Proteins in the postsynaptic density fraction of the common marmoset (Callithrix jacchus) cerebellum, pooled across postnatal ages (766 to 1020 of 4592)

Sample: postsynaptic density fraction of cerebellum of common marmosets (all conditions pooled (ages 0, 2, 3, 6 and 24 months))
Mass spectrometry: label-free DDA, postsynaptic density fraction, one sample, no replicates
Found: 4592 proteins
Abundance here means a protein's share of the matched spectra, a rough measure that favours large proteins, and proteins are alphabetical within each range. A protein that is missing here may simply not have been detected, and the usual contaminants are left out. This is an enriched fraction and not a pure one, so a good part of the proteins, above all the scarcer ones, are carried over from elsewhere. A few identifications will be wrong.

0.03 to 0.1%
id	description
gi1060934406	transient receptor potential cation channel subfamily M member 3 isoform X1
gi1060935992	carnitine O-acetyltransferase
gi1060937236	eukaryotic translation initiation factor 3 subunit D
gi1060942159	phosphatidylinositol-binding clathrin assembly protein isoform X1
gi1060942530	LOW QUALITY PROTEIN: nuclear mitotic apparatus protein 1
gi1060943218	UPF0606 protein KIAA1549L homolog isoform X1
gi1060944344	NADH dehydrogenase [ubiquinone] iron-sulfur protein 8, mitochondrial
gi1060948927	60S ribosomal protein L17
gi1060952795	dihydropyrimidinase-related protein 5
gi1060975100	40S ribosomal protein S19 isoform X1
gi1060988630	bcl-2-associated transcription factor 1 isoform X1
gi1061014366	SRSF protein kinase 2 isoform X1
gi1061016583	DENN domain-containing protein 5B
gi1061017524	protein phosphatase 1 regulatory subunit 12A isoform X1
gi1061018325	ras-related protein Rab-35
gi1061018386	calcium/calmodulin-dependent protein kinase kinase 2 isoform X1
gi1061018940	ubiquitin-like modifier-activating enzyme 1
gi1061020263	MICOS complex subunit MIC27 isoform X1
gi1061020560	ribose-phosphate pyrophosphokinase 1
gi296189985	40S ribosomal protein S6
gi296192593	guanine nucleotide-binding protein subunit alpha-12
gi296192665	gamma-aminobutyric acid receptor subunit beta-2 isoform X1
gi296192722	arginine--tRNA ligase, cytoplasmic
gi296194247	metaxin-3 isoform X1
gi296196170	heterogeneous nuclear ribonucleoprotein D-like isoform X1
gi296197664	V-type proton ATPase subunit G 2
gi296202178	60S ribosomal protein L23a
gi296204702	sodium-driven chloride bicarbonate exchanger isoform X6
gi296205147	GPI inositol-deacylase isoform X1
gi296206056	WD repeat-containing protein 37 isoform X2
gi296206410	kinesin-1 heavy chain
gi296207770	40S ribosomal protein S8
gi296208015	40S ribosomal protein SA
gi296208851	F-actin-capping protein subunit alpha-1
gi296214036	guanine nucleotide-binding protein subunit beta-5 isoform X2
gi296217282	hemoglobin subunit beta
gi296219502	protein rogdi homolog
gi296220805	leucine-rich glioma-inactivated protein 1 isoform X1
gi296223362	pentatricopeptide repeat domain-containing protein 3, mitochondrial isoform X1
gi296223564	sideroflexin-5
gi296224636	NADH dehydrogenase [ubiquinone] 1 beta subcomplex subunit 5, mitochondrial isoform X1
gi296226877	calbindin
gi296228521	D-3-phosphoglycerate dehydrogenase
gi296229315	cell adhesion molecule 3 isoform X1
gi296231279	cytoplasmic dynein 1 light intermediate chain 2
gi296231948	39S ribosomal protein L39, mitochondrial isoform X1
gi296233780	40S ribosomal protein S16
gi326807000	eukaryotic initiation factor 4A-I
gi390458555	LOW QUALITY PROTEIN: glutamate receptor ionotropic, NMDA 1
gi390465116	LOW QUALITY PROTEIN: rho GTPase-activating protein 21
gi390468123	WASH complex subunit 7 isoform X1
gi391852756	SH3 and multiple ankyrin repeat domains protein 3
gi532213481	protein numb homolog isoform 1
gi532214475	thymopoietin isoform alpha
gi532217405	glypican-1 precursor
gi532218343	tubulin beta-4B chain
gi532287784	dihydropyrimidinase-related protein 1 isoform 1
gi532342253	tyrosine-protein phosphatase non-receptor type substrate 1 precursor
gi532344749	disks large-associated protein 4 isoform a
gi532347781	glutamine--tRNA ligase isoform a
gi532439051	nucleolar protein 56
gi532439169	host cell factor 1
gi532444469	NADH dehydrogenase [ubiquinone] 1 beta subcomplex subunit 10
gi532446899	glucose-6-phosphate isomerase isoform 2
gi532447689	transcription intermediary factor 1-beta
gi532502471	hyaluronan and proteoglycan link protein 2 precursor
gi532504387	ruvB-like 2
gi532507749	nuclease-sensitive element-binding protein 1
gi532510263	60S ribosomal protein L15 isoform 1
gi532513434	F-box only protein 41
gi532514220	serine/threonine-protein kinase BRSK1
gi532515268	transketolase isoform 1
gi532515720	nitric oxide synthase, brain isoform 1
gi532517785	heterochromatin protein 1-binding protein 3
gi532519170	rho guanine nucleotide exchange factor 7 isoform b
gi532519334	engulfment and cell motility protein 2
gi532523048	protein transport protein Sec24C
gi532524080	sodium/calcium exchanger 2 precursor
gi675638135	dnaJ homolog subfamily A member 1
gi675643343	histidine--tRNA ligase, cytoplasmic
gi675651921	protein ABHD16A isoform X1
gi675652664	serine/threonine-protein phosphatase 2A 56 kDa regulatory subunit delta isoform
gi675664833	unconventional myosin-Ib isoform X1
gi675668727	mitochondrial fission regulator 1-like isoform X1
gi675677644	gamma-enolase
gi675681683	liprin-alpha-2 isoform X2
gi675689705	protein transport protein Sec23A
gi675695521	LOW QUALITY PROTEIN: protein turtle homolog B
gi675708871	calcium uptake protein 1, mitochondrial isoform X1
gi675710803	NADH dehydrogenase [ubiquinone] 1 beta subcomplex subunit 8, mitochondrial
gi675739344	28S ribosomal protein S22, mitochondrial isoform X1
gi675743434	tropomyosin alpha-3 chain isoform X18
gi675743530	pre-B-cell leukemia transcription factor-interacting protein 1 isoform X1
gi675752861	lysine--tRNA ligase isoform X2
gi675756476	mitochondrial import inner membrane translocase subunit Tim13

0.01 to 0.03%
gene_or_accession	protein_name
gi1060933597	cytochrome c oxidase subunit NDUFA4-like
gi1060933958	isoleucine--tRNA ligase, cytoplasmic isoform X2
gi1060934023	LOW QUALITY PROTEIN: serine/threonine-protein kinase WNK2
gi1060935799	niban-like protein 1
gi1060935806	60S ribosomal protein L12
gi1060939078	protein NDRG2 isoform X2
gi1060939881	heat shock-related 70 kDa protein 2
gi1060941353	alpha-crystallin B chain
gi1060943466	MAP kinase-activating death domain protein isoform X1
gi1060944489	nucleosome assembly protein 1-like 4 isoform X1
gi1060952867	protein EFR3 homolog B
gi1060955511	glycogen synthase kinase-3 beta isoform X1
gi1060956225	armadillo repeat-containing protein 1
gi1060956787	rho GTPase-activating protein 39 isoform X2
gi1060960222	double-stranded RNA-specific adenosine deaminase
gi1060962307	LOW QUALITY PROTEIN: transportin-1
gi1060965913	excitatory amino acid transporter 1
gi1060966333	NADH dehydrogenase [ubiquinone] iron-sulfur protein 6, mitochondrial
gi1060971350	igLON family member 5
gi1060973537	LOW QUALITY PROTEIN: DNA-directed RNA polymerase, mitochondrial
gi1060975084	vesicular glutamate transporter 1
gi1060980907	heterogeneous nuclear ribonucleoprotein D0
gi1060984995	LOW QUALITY PROTEIN: casein kinase II subunit beta
gi1060985469	40S ribosomal protein S10 isoform X1
gi1060990712	LOW QUALITY PROTEIN: protein shisa-6 homolog
gi1060995659	LOW QUALITY PROTEIN: nucleolar transcription factor 1
gi1061000538	wiskott-Aldrich syndrome protein family member 3 isoform X1
gi1061000566	60S ribosomal protein L21
gi1061004276	LOW QUALITY PROTEIN: protein TANC1
gi1061009393	supervillin isoform X1
gi1061011077	CTP synthase 1
gi1061014870	protein FAM131B
gi1061018166	aldehyde dehydrogenase, mitochondrial
gi1061018287	phosphatidylethanolamine-binding protein 1
gi1061018931	dystrophin
gi1236589234	FUS RNA binding protein
gi166831560	neurexin 2 isoform alpha-1 precursor (predicted)
gi296190087	NADH dehydrogenase [ubiquinone] 1 beta subcomplex subunit 6 isoform X2
gi296190272	clathrin light chain A isoform X2
gi296190707	ras-related protein Rab-14
gi296190726	NADH dehydrogenase [ubiquinone] 1 alpha subcomplex subunit 8
gi296193115	leucine--tRNA ligase, cytoplasmic isoform X1
gi296194253	homer protein homolog 1
gi296194425	28S ribosomal protein S36, mitochondrial isoform X4
gi296194999	tubulin polymerization-promoting protein
gi296196484	signal recognition particle subunit SRP72
gi296198490	protein lin-7 homolog C
gi296200170	serine/threonine-protein kinase PAK 7
gi296201221	rho GTPase-activating protein 44 isoform X1
gi296202338	complement component 1 Q subcomponent-binding protein, mitochondrial
gi296202685	60S ribosomal protein L23
gi296203233	signal recognition particle subunit SRP68 isoform X1
gi296206694	TAR DNA-binding protein 43
gi296206845	succinate dehydrogenase [ubiquinone] iron-sulfur subunit, mitochondrial
gi296206976	cell division control protein 42 homolog isoform X2
gi296208391	N(G),N(G)-dimethylarginine dimethylaminohydrolase 1 isoform X1
gi296208595	calponin-3 isoform X2
gi296208713	WD repeat-containing protein 47 isoform X3
gi296210322	contactin-associated protein-like 2
gi296212304	ras-related protein Rap-1b
gi296213177	vacuolar protein sorting-associated protein 33A isoform X1
gi296213563	acidic leucine-rich nuclear phosphoprotein 32 family member A
gi296214716	RNA-binding protein Nova-1 isoform X1
gi296216373	vacuolar protein sorting-associated protein 11 homolog
gi296218414	pre-mRNA-processing factor 19 isoform X1
gi296219096	60S acidic ribosomal protein P2 isoform X4
gi296219546	LOW QUALITY PROTEIN: ubiquitin carboxyl-terminal hydrolase 7
gi296221389	LOW QUALITY PROTEIN: serine protease HTRA1
gi296221519	enoyl-CoA hydratase, mitochondrial
gi296222651	LOW QUALITY PROTEIN: 3-ketoacyl-CoA thiolase, mitochondrial
gi296223124	mitogen-activated protein kinase kinase kinase kinase 4 isoform X7
gi296223800	fascin
gi296224117	protein FAM98A
gi296226375	60S ribosomal protein L24 isoform X1
gi296226791	phosphoprotein associated with glycosphingolipid-enriched microdomains 1
gi296229087	metaxin-1 isoform X1
gi296230294	pyrroline-5-carboxylate reductase 2 isoform X1
gi296230785	saccharopine dehydrogenase-like oxidoreductase isoform X2
gi296231035	cerebellin-1
gi296231109	guanine nucleotide-binding protein G(o) subunit alpha
gi296232901	dynamin-2 isoform X9
gi296233836	periaxin isoform X1
gi296234784	40S ribosomal protein S5
gi296235140	eukaryotic translation initiation factor 2 subunit 3 isoform X1
gi390458829	eukaryotic translation initiation factor 3 subunit L
gi390463103	LOW QUALITY PROTEIN: band 3 anion transport protein
gi390466235	phospholipid phosphatase-related protein type 4
gi390469009	LOW QUALITY PROTEIN: ral GTPase-activating protein subunit alpha-1
gi390470712	peroxiredoxin-5, mitochondrial isoform X1
gi390470959	LOW QUALITY PROTEIN: ribonuclease inhibitor
gi390474560	heterogeneous nuclear ribonucleoprotein L-like isoform X1
gi390476597	isocitrate dehydrogenase
gi390478585	microtubule-associated serine/threonine-protein kinase 1 isoform X1
gi532205695	THO complex subunit 4
gi532284832	C-Jun-amino-terminal kinase-interacting protein 3 isoform 1
gi532289242	disheveled-associated activator of morphogenesis 1 isoform 1
gi532292208	kinesin-like protein KIF21A isoform 1
gi532340023	serine/arginine-rich splicing factor 2
gi532340541	CAD protein
gi532340687	10 kDa heat shock protein, mitochondrial
gi532341519	ER membrane protein complex subunit 1 isoform 1 precursor
gi532346505	huntingtin-interacting protein 1-related protein
gi532441065	ATP-dependent RNA helicase DHX29
gi532441353	methionine--tRNA ligase, cytoplasmic
gi532444627	beta-adrenergic receptor kinase 1
gi532447313	twinfilin-1 isoform 2
gi532450893	arf-GAP with GTPase, ANK repeat and PH domain-containing protein 1 isoform 2
gi532502641	28S ribosomal protein S27, mitochondrial
gi532504907	protein-arginine deiminase type-2
gi532508334	mitofusin-2
gi532509638	microtubule-associated protein 1S
gi532512132	phosphofurin acidic cluster sorting protein 1
gi532513702	tetratricopeptide repeat protein 7B
gi532516200	hemoglobin subunit alpha
gi532520288	asparagine--tRNA ligase, cytoplasmic
gi532520346	arf-GAP with coiled-coil, ANK repeat and PH domain-containing protein 3
gi532520766	phosphatidylinositol 3,4,5-trisphosphate-dependent Rac exchanger 1 protein
gi532521288	leucine-rich repeat-containing protein 57
gi532521440	neogenin isoform 1 precursor
gi532522208	pleckstrin homology domain-containing family D member 1
gi532523130	glutamate receptor 3 isoform 2 precursor
gi532524052	eukaryotic translation initiation factor 3 subunit E
gi532524722	methylcrotonoyl-CoA carboxylase beta chain, mitochondrial
gi63115346	cytosolic glutathione peroxidase
gi675641216	synapsin-3 isoform X1
gi675641404	cdc42 effector protein 1
gi675644606	S-phase kinase-associated protein 1
gi675644655	cytochrome b-c1 complex subunit 8
gi675648577	G protein-regulated inducer of neurite outgrowth 3
gi675649686	phospholipid-transporting ATPase IA isoform X2
gi675654979	sorting nexin-9
gi675657056	double-stranded RNA-binding protein Staufen homolog 1 isoform X1
gi675661670	39S ribosomal protein L12, mitochondrial
gi675663222	40S ribosomal protein S17
gi675663679	alkyldihydroxyacetonephosphate synthase, peroxisomal isoform X1
gi675664811	glutaminase kidney isoform, mitochondrial isoform X1
gi675668051	serine/threonine-protein kinase mTOR
gi675669098	eukaryotic translation initiation factor 3 subunit I isoform X1
gi675670970	cAMP-dependent protein kinase catalytic subunit beta isoform X2
gi675685168	serine beta-lactamase-like protein LACTB, mitochondrial
gi675692814	heat shock protein HSP 90-alpha
gi675694947	hepatocyte cell adhesion molecule isoform X1
gi675703989	cell cycle exit and neuronal differentiation protein 1
gi675708582	vinculin isoform X1
gi675713156	1-acyl-sn-glycerol-3-phosphate acyltransferase epsilon isoform X1
gi675713947	dematin
gi675715094	AP-3 complex subunit mu-2
gi675716223	aquaporin-4 isoform X1
gi675721534	UTP--glucose-1-phosphate uridylyltransferase isoform X3
gi675728038	dedicator of cytokinesis protein 3 isoform X1
gi675733207	tyrosine-protein kinase Lyn isoform X2
gi675743700	tripartite motif-containing protein 46
gi675743979	synaptotagmin-11 isoform X1
gi675750819	lon protease homolog 2, peroxisomal isoform X1
gi675752497	IST1 homolog isoform X1
gi675756872	lon protease homolog, mitochondrial isoform X1
gi675759013	60S ribosomal protein L18a isoform X1
gi675762489	AP-2 complex subunit sigma
gi675762614	LOW QUALITY PROTEIN: alpha-soluble NSF attachment protein
gi675762730	serine/threonine-protein kinase LMTK3